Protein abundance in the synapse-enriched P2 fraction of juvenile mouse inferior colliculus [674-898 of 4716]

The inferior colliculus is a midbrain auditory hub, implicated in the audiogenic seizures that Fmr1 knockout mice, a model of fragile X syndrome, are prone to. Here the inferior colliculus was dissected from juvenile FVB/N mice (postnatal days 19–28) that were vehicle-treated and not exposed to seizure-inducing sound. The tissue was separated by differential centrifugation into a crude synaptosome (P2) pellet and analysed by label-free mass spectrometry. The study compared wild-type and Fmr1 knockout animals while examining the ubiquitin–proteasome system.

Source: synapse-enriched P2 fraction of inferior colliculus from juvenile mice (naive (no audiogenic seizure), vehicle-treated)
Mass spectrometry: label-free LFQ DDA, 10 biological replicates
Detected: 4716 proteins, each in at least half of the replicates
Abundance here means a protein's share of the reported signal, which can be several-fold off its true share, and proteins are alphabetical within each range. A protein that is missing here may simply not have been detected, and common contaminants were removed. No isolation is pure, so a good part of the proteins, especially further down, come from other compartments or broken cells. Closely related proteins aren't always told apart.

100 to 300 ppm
Abcb6 [Q9DC29]; Abi1 [Q8CBW3]; Acaa2 [Q8BWT1]; Acadl [P51174]; Acadsb [Q9DBL1]; Acin1 [Q9JIX8]; Acly [Q3V117]; Acot11 [Q8VHQ9]; Adam22 [Q9R1V6]; Adam23 [Q9R1V7]; Add2 [Q9QYB8]; Agk [Q9ESW4]; Ahcy [P50247]; Ahcyl2 [Q68FL4]; Ak3 [Q9WTP7]; Akap9 [E9QQ10]; Alcam [Q61490]; Alg2 [Q9DBE8]; Ank1 [Q02357]; Anp32a [O35381]; Ap2s1 [P62743]; Ap3m1 [Q9JKC8]; Apoe [P08226]; Arhgap32 [Q811P8].
Arpc3 [Q9JM76]; Arpc4 [P59999]; Arpc5l [Q9D898]; Asrgl1 [Q8C0M9]; Atp1b3 [P97370]; Atp2b4 [Q6Q477]; Atp5mk [Q78IK2]; Atp6v1g1 [Q9CR51]; Baiap3 [Q80TT2]; Banf1 [O54962]; Bcap31 [Q61335]; Bsg [P18572]; Bzw1 [Q9CQC6]; Cacna2d1 [O08532]; Cacybp [Q9CXW3]; Calu [O35887]; Camkv [Q3UHL1]; Cat [P24270]; Cc2d1a [Q8K1A6]; Cdk5 [P49615]; Cep170 [Q6A065]; Cfl2 [P45591]; Ckap4 [Q8BMK4]; Clic4 [Q9QYB1].
Cmas [Q99KK2]; Cntnap2 [Q9CPW0]; Cops2 [P61202]; Cpe [Q00493]; Cpne6 [Q9Z140]; Csrp1 [P97315]; Cst3 [P21460]; Ctnnb1 [Q02248]; Cttn [Q60598]; Cyfip2 [Q5SQX6]; Dclk1 [Q9JLM8]; Dcn [P28654]; Dctn1 [O08788]; Ddost [O54734]; Ddt [O35215]; Dennd5a [Q6PAL8]; Dlg1 [Q811D0]; Dnajb11 [Q99KV1]; Dnajc6 [Q80TZ3]; Drg1 [P32233]; Eef1d [P57776]; Efhd2 [Q9D8Y0]; Eif3l [Q8QZY1]; Eif4b [Q8BGD9].
Elob [P62869]; Eloc [P83940]; Endod1 [Q8C522]; Eral1 [Q9CZU4]; Erlin2 [Q8BFZ9]; Erp44 [Q9D1Q6]; Etfdh [Q921G7]; Fam162a [Q9D6U8]; Fam234b [Q8BYI8]; Farsa [Q8C0C7]; Fbxo2 [Q80UW2]; Fmo1 [P50285]; Gabarapl1 [Q8R3R8]; Gabarapl2 [P60521]; Gabra1 [P62812]; Gdap1 [O88741]; Gja1 [P23242]; Gmfb [Q9CQI3]; Gna11 [P21278]; Gna13 [P27601]; Gnaz [O70443]; Gnb5 [P62881]; Gng4 [P50153]; Gpr158 [Q8C419].
Gprin1 [Q3UNH4]; Gpx4 [O70325]; H1-4 [P43274]; H2bu2/H2bc26 [Q9D2U9]; H3-3a/H3-5 [P84244]; Hacd3 [Q8K2C9]; Hadh [Q61425]; Hadhb [Q99JY0]; Hapln1 [Q9QUP5]; Hapln4 [Q80WM4]; Hdlbp [Q8VDJ3]; Hepacam [Q640R3]; Hibadh [Q99L13]; Hnrnpd [Q60668]; Hnrnph1 [O35737]; Hnrnpk [P61979]; Hnrnpu [Q8VEK3]; Hpca [P84075]; Hpcal4 [Q8BGZ1]; Hprt1 [P00493]; Hsd17b12 [O70503]; Hsph1 [Q61699]; Hyou1 [Q9JKR6]; Igsf8 [Q8R366].
Impact [O55091]; Isoc2a [P85094]; Ivd [Q9JHI5]; Kif5c [P28738]; L1cam [P11627]; Lamtor1 [Q9CQ22]; Lamtor3 [O88653]; Lasp1 [Q61792]; Letm1 [Q9Z2I0]; Lonp1 [Q8CGK3]; Lrp1 [Q91ZX7]; Lrpap1 [P55302]; Lrrc59 [Q922Q8]; Maob [Q8BW75]; Map1lc3b [Q9CQV6]; Mapre1 [Q61166]; Marcksl1 [P28667]; Me2 [Q99KE1]; Mpc2 [Q9D023]; Mrpl12 [Q9DB15]; Mthfd1 [Q922D8]; Nap1l4 [Q78ZA7]; Naxe [Q8K4Z3]; Ncald [Q91X97].
Nckap1 [P28660]; Ndrg1 [Q62433]; Ndufa1 [O35683]; Ndufb1 [P0DN34]; Ndufb11 [O09111]; Ndufb8 [Q9D6J5]; Nedd8 [P29595]; Nme1 [P15532]; Npepps [Q11011]; Nt5c [Q9JM14]; Nudcd3 [Q8R1N4]; Otub1 [Q7TQI3]; P4ha1 [Q60715]; Pa2g4 [P50580]; Pakap [O54931]; Pcbp2 [Q61990]; Pcmt1 [P23506]; Pcp4 [P63054]; Pcyox1 [Q9CQF9]; Pdhx [Q8BKZ9]; Pdia6 [Q922R8]; Phgdh [Q61753]; Pitpna [P53810]; Plxna1 [P70206].
Ppa1 [Q9D819]; Ppid [Q9CR16]; Prdx4 [O08807]; Prkce [P16054]; Prnp [P04925]; Psat1 [Q99K85]; Psma5 [Q9Z2U1]; Psma6 [Q9QUM9]; Psmd7 [P26516]; Ptpa [P58389]; Pygm [Q9WUB3]; Rap1gds1 [E9Q912]; Rida [P52760]; Rph3a [P47708]; Rpl38 [Q9JJI8]; Rpl39 [P62892]; Rtcb [Q99LF4]; RTRAF [Q9CQE8]; Rufy3 [Q9D394]; Sacm1l [Q9EP69]; Samm50 [Q8BGH2]; Sccpdh [Q8R127]; Scg5 [P12961]; Sec61g [P60060].
Septin4 [P28661]; Septin8 [Q8CHH9]; Sestd1 [Q80UK0]; Sez6l2 [Q4V9Z5]; Sfxn1 [Q99JR1]; Slc16a1 [P53986]; Slc1a4 [O35874]; Slc25a1 [Q8JZU2]; Slc38a3 [Q9DCP2]; Sparcl1 [P70663]; Srp14 [P16254]; St13 [Q99L47]; Sumo2 [P61957]; Sv2b [Q8BG39]; Syncrip [Q7TMK9]; Syne1 [Q6ZWR6]; Taldo1 [Q93092]; Tanc2 [A2A690]; Tceal3 [Q8R0A5]; Tf [Q921I1]; Timm10 [P62073]; Tmx2 [Q9D710]; Tomm40 [Q9QYA2]; Top1 [Q04750].
Tpm3 [P21107]; Tpt1 [P63028]; Tst [P52196]; Tubgcp4 [Q9D4F8]; Ube2n [P61089]; Uqcr10 [Q8R1I1]; Vps29 [Q9QZ88]; Wdfy1 [E9Q4P1]; Wdr7 [Q920I9].